Title: TG 20:0_18:1_18:3

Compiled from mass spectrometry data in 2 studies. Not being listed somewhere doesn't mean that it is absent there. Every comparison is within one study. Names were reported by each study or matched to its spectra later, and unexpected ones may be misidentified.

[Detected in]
- bulb (Allium sativum); 1 study
- skeletal muscle (Danio rerio); 1 study
- fruit (Solanum lycopersicum); 1 study